Lipids of human superior parietal white matter from neurologically normal donors (positive-ion LC-MS) (1 to 241 of 482)

Postmortem superior parietal white matter from age-matched, neurologically normal donors was extracted with MTBE/methanol. Lipids were profiled by reversed-phase LC-MS/MS in positive ion mode against class-specific internal standards. Myelin, the main constituent of white matter, is enriched in galactosylceramide, sulfatide and long-chain sphingomyelin.

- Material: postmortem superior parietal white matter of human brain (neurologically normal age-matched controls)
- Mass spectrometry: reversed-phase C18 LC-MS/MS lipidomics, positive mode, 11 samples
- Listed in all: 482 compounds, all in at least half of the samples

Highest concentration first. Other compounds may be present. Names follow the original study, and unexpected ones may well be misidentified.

- HexCer 18:1;O2/24:1
- Hex2Cer 18:1;O2/18:0
- SM 18:2;O2/24:0
- SM 18:1;O2/24:1
- SM 18:1;O2/18:0
- PE P-18:1_18:1
- PC 34:1
- HexCer 18:1;O2/24:2
- HexCer 18:2;O2/24:0;O
- HexCer 18:1;O2/24:0;O
- PE P-16:0_18:1
- HexCer 18:1;O2/24:0
- HexCer 18:1;O2/25:1
- PC 36:1
- HexCer 18:0;O2/23:0;O
- HexCer 18:1;O2/18:0
- SHexCer 18:1;O2/24:1
- HexCer 18:1;O2/26:3
- HexCer 18:1;O2/20:0;O
- HexCer 18:1;O2/26:1
- Hex2Cer 20:1;O2/18:0
- Hex2Cer 18:1;O2/24:1
- PE P-18:1_22:4
- PE P-18:0_22:5
- HexCer 18:1;O2/23:0;O
- PE P-18:0_18:1
- PE P-16:0_20:1
- SM 18:1;O2/24:0
- PE P-16:0_22:4
- PE P-18:1_22:3
- SM 43:2;O2
- PE P-18:1_20:1
- HexCer 43:4;O3
- SM 44:2;O2
- HexCer 19:2;O2/25:0;O
- PC 18:1_18:1
- HexCer 18:1;O2/26:2
- PE P-18:0_22:4
- PE P-18:1_20:4
- HexCer 18:0;O2/26:6
- HexCer 18:1;O2/23:0
- HexCer 18:1;O2/22:0;O
- PC O-34:1
- HexCer 18:1;O2/25:2
- HexCer 18:2;O2/25:0;O
- HexCer 18:1;O2/25:0
- SHexCer 18:1;O2/24:0;O
- HexCer 18:1;O2/25:0;O
- PC 16:0_16:0
- Hex2Cer 18:1;O2/25:1
- HexCer 18:0;O2/22:0;O
- Hex2Cer 18:1;O2/24:0
- SHexCer 18:1;O2/25:1
- SHexCer 18:1;O2/24:0
- SM 20:1;O2/14:0
- HexCer 18:1;O2/22:0
- Hex2Cer 18:1;O2/26:1
- HexCer 18:0;O2/24:0;O
- SM 38:1;O2
- SHexCer 18:2;O2/24:0;O
- HexCer 18:0;O3/24:1
- HexCer 18:2;O2/24:1
- SHexCer 18:1;O2/26:1
- HexCer 18:0;O2/24:1
- PE P-18:0_20:4
- HexCer 18:1;O2/24:3
- PE 18:0p_20:1
- SM 18:1;O2/23:0
- HexCer 18:1;O2/23:1
- SM 18:1;O2/22:0
- PE P-18:1_20:5
- PE P-18:0_22:6
- HexCer 18:1;O2/24:4
- PE P-18:1_22:6
- PC 32:1
- SM 18:1;O2/23:1
- DG 18:0_20:4
- PE P-20:1_22:4
- PE P-18:1_20:2
- SM 18:1;O2/24:2
- SHexCer 18:1;O2/23:0;O
- HexCer 18:2;O2/18:0
- PC O-16:2_18:0
- HexCer 18:2;O2/18:2
- HexCer 46:4;O2
- HexCer 18:2;O2/22:0;O
- SM 18:0;O3/20:2
- SM 40:2;O2
- HexCer 46:4;O3
- SHexCer 18:2;O2/24:1
- PE P-18:1_22:1
- HexCer 18:1;O2/18:1
- PC 34:2
- PC 34:0
- PC 17:0_18:1
- SM 36:0;O2
- SM 18:2;O2/18:0
- Hex2Cer 18:1;O2/25:0
- SHexCer 18:1;O2/24:2
- SHexCer 18:1;O2/25:0
- HexCer 18:1;O2/18:0;O
- HexCer 18:2;O2/24:2
- HexCer 18:1;O2/20:0
- SHexCer 44:2;O2;O
- TG 16:0_17:0_18:1
- Hex2Cer 18:1;O2/23:0
- PE P-18:1_17:0
- PC O-18:1_18:1
- PC O-36:3
- HexCer 18:2;O2/22:0
- HexCer 18:1;O2/26:0;O
- SHexCer 18:1;O2/25:0;O
- SM 18:1;O2/20:3
- PC O-40:3
- PC 18:0_20:2
- PE P-16:0_20:4
- HexCer 18:1;O2/26:0
- SHexCer 18:1;O2/23:0
- SM 35:1;O2
- HexCer 18:0;O2/24:0
- HexCer 18:2;O2/23:0;O
- PE P-20:0_22:4
- PC 17:1_16:0
- HexCer 18:2;O2/23:1
- SHexCer 19:2;O2/24:0;O
- PC 38:4
- HexCer 18:1;O2/22:1
- HexCer 18:2;O2/24:6
- HexCer 18:2;O2/25:1
- SHexCer 18:1;O2/18:0
- SHexCer 18:0;O2/24:1
- PE P-18:1_18:2
- SM 20:1;O2/24:3
- Hex2Cer 18:0;O2/24:1
- PE P-20:3_22:4
- PC O-16:0_20:1
- DG 18:0_18:1
- HexCer 18:0;O2/25:0;O
- PC 30:0
- PE P-18:1_16:1
- PC 36:4
- SM 18:2;O2/18:2
- HexCer 18:0;O2/25:1
- DG 16:0_18:1
- SHexCer 18:0;O2/25:1
- CE 20:4
- SHexCer 18:1;O2/22:0;O
- CE 0:0
- PC 33:2
- HexCer 44:2;O3
- DG 16:0_18:2
- PE P-18:1_22:5
- PC 22:5_13:0
- PE P-18:1_17:1
- Hex2Cer 18:1;O2/23:1
- DG 18:1_20:4
- SM 44:3;O2
- HexCer 18:0;O2/23:0
- PC 36:3
- DG 18:0_20:3
- SM 42:0;O2
- Hex2Cer 18:1;O2/22:0; detected in 10 of 11
- Hex2Cer 18:1;O2/16:0
- SHexCer 18:1;O2/22:0
- HexCer 18:1;O2/20:1
- SM 37:1;O2
- DG 16:0_18:0
- HexCer 18:0;O2/18:0
- SHexCer 18:1;O2/26:2
- PC 38:5
- LPC 16:0
- HexCer 43:2;O3
- PC 44:2
- SHexCer 36:0;O2
- DG 18:0_18:0
- Hex2Cer 18:1;O2/26:0
- PC 15:0_18:1
- SHexCer 18:1;O2/25:2
- SHexCer 18:1;O2/26:0
- HexCer 18:0;O2/26:1
- PE P-16:0_16:1
- LPC 18:1
- SHexCer 18:1;O2/23:1
- HexCer 18:2;O2/22:1
- PC O-16:0_16:0
- SM 43:1;O2
- HexCer 18:1;O2/16:0
- SHexCer 18:1;O2/20:0
- DG 16:0_20:4
- DG 18:0_22:4
- DG 18:1_18:1
- HexCer 16:1;O2/23:0;O
- SHexCer 18:0;O2/24:0
- HexCer 16:1;O2/23:1
- SHexCer 18:1;O2/22:1
- PC 17:1_18:1
- PC 15:0_16:0
- SM 38:2;O2
- SM 41:0;O2
- HexCer 18:0;O2/22:0
- PC 15:0_20:4
- PC 18:0_22:6
- SM 34:0;O2
- HexCer 18:1;O2/19:0
- SM 44:1;O2
- PC 18:0_20:3
- PC 38:6
- SHexCer 18:1;O2/26:0;O
- SHexCer 18:0;O2/24:0;O
- PE P-18:0_22:1
- PC O-16:1_20:3
- SM 37:2;O3
- SM 43:3;O2
- SM 42:1;O3
- SM 32:4;O2
- SHexCer 18:2;O2/26:1
- CE 18:2
- PC 18:4_16:0
- HexCer 18:0;O2/25:0
- DG 20:1_18:1
- LPC 18:0
- PC 15:0_22:4
- PC 17:1_20:1
- PC O-33:1
- PC 18:1_20:3
- PC O-42:3
- CE 18:1
- PC O-38:4
- PC O-40:4
- PC O-44:6
- DG 16:0_16:0
- HexCer 18:1;O2/21:0
- PC 18:1_13:0
- PE P-18:0_24:2
- PC 20:1_20:1
- PC 16:0_18:3
- PE P-16:0_20:3
- PC 18:0_13:0
- SM 40:0;O2
- PC 16:0_22:5
- PC 37:1

Hexosylceramide 18:1;O2/24:1, a galactosylceramide, heads the list, followed by dihexosylceramide and sphingomyelins with 24-carbon chains. Sulfatides and ethanolamine plasmalogens are also prominent, all hallmarks of myelin. Free cholesterol is under-represented by this positive-mode method.